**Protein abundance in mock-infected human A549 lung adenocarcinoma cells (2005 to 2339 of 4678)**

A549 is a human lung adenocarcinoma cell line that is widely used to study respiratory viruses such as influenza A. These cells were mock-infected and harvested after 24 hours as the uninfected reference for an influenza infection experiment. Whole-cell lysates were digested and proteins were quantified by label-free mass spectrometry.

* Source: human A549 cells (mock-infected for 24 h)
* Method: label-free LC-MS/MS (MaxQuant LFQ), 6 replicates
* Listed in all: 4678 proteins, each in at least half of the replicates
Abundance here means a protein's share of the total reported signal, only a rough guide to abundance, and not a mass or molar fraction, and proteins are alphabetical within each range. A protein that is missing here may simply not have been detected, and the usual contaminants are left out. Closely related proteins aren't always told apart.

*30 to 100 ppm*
* ABCF3 [Q9NUQ8]
* ABHD12 [Q8N2K0]
* ACAD9 [Q9H845]
* ACTR1B [P42025]
* ADAM10 [O14672]
* AKR7A2 [O43488]
* ALDH3B1 [P43353]
* ALDH4A1 [P30038]
* ANKHD1 [Q8IWZ3]
* ANLN [Q9NQW6]
* ANXA13 [P27216]
* ARFGAP2 [Q8N6H7]
* ARHGEF10 [O15013]
* ARMT1 [Q9H993]
* ARPC5L [Q9BPX5]
* ARPIN [Q7Z6K5]
* ATAD1 [Q8NBU5]
* ATP13A1 [Q9HD20]
* ATPAF1 [Q5TC12]
* ATXN2 [Q99700]
* BACC1 [Q8IXM2]
* BAG6 [P46379]
* BICC1 [Q9H694]
* BICD2 [Q8TD16]
* BID [P55957]
* BIN1 [O00499]
* BRD4 [O60885]
* BSG [P35613]
* BTF3L4 [Q96K17]
* CAP2 [P40123]
* CARMIL1 [Q5VZK9]
* CARS2 [Q9HA77]
* CAV2 [P51636]
* CBX1 [P83916]
* CCDC137 [Q6PK04]
* CCDC22 [O60826]
* CCDC25 [Q86WR0]
* CCNB1 [P14635]
* CDC123 [O75794]
* CDH1 [P12830]
* CDK5 [Q00535]
* CEP170 [Q5SW79]
* CFAP20 [Q9Y6A4]
* CHMP1A [Q9HD42]
* CHP1 [Q99653]
* CIAO1 [O76071]
* CIT [O14578]
* CLNS1A [P54105]
* CLPB [Q9H078]
* CMSS1 [Q9BQ75]
* CMTR1 [Q8N1G2]
* COA3 [Q9Y2R0]
* COMMD2 [Q86X83]
* COPS7B [Q9H9Q2]
* COX7A2L [O14548]
* CPD [O75976]
* CPNE1 [Q99829]
* CPSF2 [Q9P2I0]
* CRIP2 [P52943]
* CRTAP [O75718]
* CTNNBL1 [Q8WYA6]
* CTR9 [Q6PD62]
* CTSA [P10619]
* CTSL [P07711]
* CUL2 [Q13617]
* CUL4A [Q13619]
* CUTA [O60888]
* CZIB [Q9NWV4]
* DCPS [Q96C86]
* DCTN3 [O75935]
* DDB2 [Q92466]
* DDX10 [Q13206]
* DDX20 [Q9UHI6]
* DENND10 [Q8TCE6]
* DFFA [O00273]
* DHRS4/DHRS4L2 [Q9BTZ2]
* DHRS7 [Q9Y394]
* DHX37 [Q8IY37]
* DHX38 [Q92620]
* DNAJB4 [Q9UDY4]
* DNAJC10 [Q8IXB1]
* DNAJC11 [Q9NVH1]
* DNAJC13 [O75165]
* DNPH1 [O43598]
* EGLN1 [Q9GZT9]
* EHD4 [Q9H223]
* EIF2B3 [Q9NR50]
* EIF4E2 [O60573]
* EMC7 [Q9NPA0]
* ENY2 [Q9NPA8]
* EPDR1 [Q9UM22]
* EPS15L1 [Q9UBC2]
* ERAL1 [O75616]
* ERMP1 [Q7Z2K6]
* EXOSC1 [Q9Y3B2]
* EXOSC2 [Q13868]
* EXOSC3 [Q9NQT5]
* FADD [Q13158]
* FAH [P16930]
* FAM162A [Q96A26]
* FAM98A [Q8NCA5]
* FAR1 [Q8WVX9]
* FKBP5 [Q13451]
* FKBP9 [O95302]
* FMNL1 [O95466]
* FMR1 [Q06787]
* FOXK1 [P85037]
* FTO [Q9C0B1]
* GALE [Q14376]
* GAPVD1 [Q14C86]
* GCC2 [Q8IWJ2]
* GDAP1 [Q8TB36]
* GGT1 [P19440]
* GINS4 [Q9BRT9]
* GIPC1 [O14908]
* GIT1 [Q9Y2X7]
* GLG1 [Q92896]
* GLYR1 [Q49A26]
* GMPR2 [Q9P2T1]
* GNA11 [P29992]
* GNA13 [Q14344]
* GNB1 [P62873]
* GNPNAT1 [Q96EK6]
* GOLGA2 [Q08379]
* GOLIM4 [O00461]
* GPC1 [P35052]
* GSDME [O60443]
* GSK3A [P49840]
* GTF2F1 [P35269]
* GTF3C4 [Q9UKN8]
* H1-4 [P10412]
* HAGH [Q16775]
* HDDC2 [Q7Z4H3]
* HDDC3 [Q8N4P3]
* HGD [Q93099]
* HIP1 [O00291]
* HMGN1 [P05114]
* HNRNPLL [Q8WVV9]
* ILVBL [A1L0T0]
* IMP3 [Q9NV31]
* IMPDH1 [P20839]
* IQGAP3 [Q86VI3]
* IRF2BP2 [Q7Z5L9]
* IRGQ [Q8WZA9]
* ISOC2 [Q96AB3]
* IWS1 [Q96ST2]
* KDM1A [O60341]
* KIF21A [Q7Z4S6]
* KPNA1 [P52294]
* LARP7 [Q4G0J3]
* LPCAT1 [Q8NF37]
* LRBA [P50851]
* LRRC40 [Q9H9A6]
* LSM3 [P62310]
* LSM6 [P62312]
* MAD2L1 [Q13257]
* MAP7D1 [Q3KQU3]
* MARCKSL1 [P49006]
* MBNL1 [Q9NR56]
* MCMBP [Q9BTE3]
* MGLL [Q99685]
* MIA3 [Q5JRA6]
* MIPEP [Q99797]
* MLPH [Q9BV36]
* MOGS [Q13724]
* MON2 [Q7Z3U7]
* MOV10 [Q9HCE1]
* MRI1 [Q9BV20]
* MRPL50 [Q8N5N7]
* MRPS15 [P82914]
* MRPS16 [Q9Y3D3]
* MRPS6 [P82932]
* MRRF [Q96E11]
* MTOR [P42345]
* MTX2 [O75431]
* MYCBP [Q99417]
* NDRG3 [Q9UGV2]
* NDUFA8 [P51970]
* NDUFS5 [O43920]
* NDUFS8 [O00217]
* NELFB [Q8WX92]
* NGDN [Q8NEJ9]
* NIF3L1 [Q9GZT8]
* NIPSNAP2 [O75323]
* NMD3 [Q96D46]
* NOL7 [Q9UMY1]
* NPM3 [O75607]
* NRAS [P01111]
* NRP1 [O14786]
* NSDHL [Q15738]
* NTPCR [Q9BSD7]
* NUCKS1 [Q9H1E3]
* NUDCD2 [Q8WVJ2]
* NUDT1 [P36639]
* NUP188 [Q5SRE5]
* NUP37 [Q8NFH4]
* NUP50 [Q9UKX7]
* OGA [O60502]
* OGFR [Q9NZT2]
* OSBPL9 [Q96SU4]
* OSGEP [Q9NPF4]
* PACS1 [Q6VY07]
* PAFAH1B2 [P68402]
* PARD3 [Q8TEW0]
* PATL1 [Q86TB9]
* PDHX [O00330]
* PELP1 [Q8IZL8]
* PFDN4 [Q9NQP4]
* PIGS [Q96S52]
* PIP4K2C [Q8TBX8]
* PLCB3 [Q01970]
* PLXNA1 [Q9UIW2]
* PNKP [Q96T60]
* POLE3 [Q9NRF9]
* PPAN [Q9NQ55]
* PPHLN1 [Q8NEY8]
* PPP1R14B [Q96C90]
* PPP1R8 [Q12972]
* PPP4R1 [Q8TF05]
* PPP4R2 [Q9NY27]
* PPP6R3 [Q5H9R7]
* PQBP1 [O60828]
* PRC1 [O43663]
* PRIM1 [P49642]
* PRKAA1 [Q13131]
* PSME3IP1 [Q9GZU8]
* PSME4 [Q14997]
* PTCD1 [O75127]
* PUM1 [Q14671]
* PUS1 [Q9Y606]
* PXN [P49023]
* PYCR3 [Q53H96]
* RAB13 [P51153]
* RAB8A [P61006]
* RAD21 [O60216]
* RAD23A [P54725]
* RAP1GDS1 [P52306]
* RBM42 [Q9BTD8]
* RBM47 [A0AV96]
* RCL1 [Q9Y2P8]
* RELA [Q04206]
* RETSAT [Q6NUM9]
* REXO2 [Q9Y3B8]
* RFK [Q969G6]
* RHOC [P08134]
* RHOG [P84095]
* RHPN2 [Q8IUC4]
* RPE [Q96AT9]
* RPL22L1 [Q6P5R6]
* RPL26L1 [Q9UNX3]
* RRP1 [P56182]
* RRP15 [Q9Y3B9]
* RRP8 [O43159]
* SAMHD1 [Q9Y3Z3]
* SBNO1 [A3KN83]
* SCD [O00767]
* SCYL1 [Q96KG9]
* SDC1 [P18827]
* SEC24A [O95486]
* SEC24B [O95487]
* SEC61B [P60468]
* SEPHS1 [P49903]
* SH2D4A [Q9H788]
* SIN3A [Q96ST3]
* SKIC2 [Q15477]
* SKIC3 [Q6PGP7]
* SLC2A1 [P11166]
* SLC4A2 [P04920]
* SMARCC1 [Q92922]
* SMARCD2 [Q92925]
* SNRPF [P62306]
* SNRPG [P62308]
* SNX27 [Q96L92]
* SOAT1 [P35610]
* SPECC1 [Q5M775]
* SSR1 [P43307]
* STAM2 [O75886]
* STAMBP [O95630]
* STRBP [Q96SI9]
* STRN3 [Q13033]
* STX4 [Q12846]
* SYNE1 [Q8NF91]
* TAB2 [Q9NYJ8]
* TACO1 [Q9BSH4]
* TBC1D5 [Q92609]
* TBL1XR1 [Q9BZK7]
* TELO2 [Q9Y4R8]
* TESC [Q96BS2]
* TFB2M [Q9H5Q4]
* TGOLN2 [O43493]
* THOC1 [Q96FV9]
* THOC5 [Q13769]
* TIGAR [Q9NQ88]
* TIMM10 [P62072]
* TIMM9 [Q9Y5J7]
* TMED7 [Q9Y3B3]
* TMEM14C [Q9P0S9]
* TMEM205 [Q6UW68]
* TMEM263 [Q8WUH6]
* TMTC3 [Q6ZXV5]
* TMX2 [Q9Y320]
* TOMM34 [Q15785]
* TOMM5 [Q8N4H5]
* TRIP10 [Q15642]
* TRMT5 [Q32P41]
* TRMT61A [Q96FX7]
* TRUB1 [Q8WWH5]
* TTC1 [Q99614]
* TTLL12 [Q14166]
* TUBGCP2 [Q9BSJ2]
* TXLNG [Q9NUQ3]
* UBE2D3 [P61077]
* UBR5 [O95071]
* UCHL3 [P15374]
* UHRF2 [Q96PU4]
* URI1 [O94763]
* USP47 [Q96K76]
* UTP3 [Q9NQZ2]
* UTP6 [Q9NYH9]
* VCAN [P13611]
* VPS35L [Q7Z3J2]
* VPS36 [Q86VN1]
* VPS4A [Q9UN37]
* VPS52 [Q8N1B4]
* WASF2 [Q9Y6W5]
* WASHC4 [Q2M389]
* WASHC5 [Q12768]
* WBP2 [Q969T9]
* WDFY1 [Q8IWB7]
* WDR75 [Q8IWA0]
* WDR77 [Q9BQA1]
* XPOT [O43592]
* YME1L1 [Q96TA2]
* ZC3H11A [O75152]
* ZPR1 [O75312]